Rhodotorula toruloides RHTO_00535 Ribosomal protein S35, mitochondrial protein

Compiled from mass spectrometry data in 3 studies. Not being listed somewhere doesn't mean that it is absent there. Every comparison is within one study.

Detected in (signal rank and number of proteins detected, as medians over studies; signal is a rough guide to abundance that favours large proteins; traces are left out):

  cultured cells — #980 of 2800 (3 studies, 950 to 1200)

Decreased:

  xylose vs glucose as sole carbon source [Rhodotorula toruloides CBS 14 cells grown in batch bioreactor cultures under nitrogen limitation]: 1.7× (n=3)
  120 h stationary phase vs 48 h exponential phase [Rhodotorula toruloides cells grown on xylose in batch bioreactors]: 1.8× (n=3)
  168 h late stationary phase vs 48 h exponential phase [Rhodotorula toruloides cells grown on xylose in batch bioreactors]: 1.7× (n=3)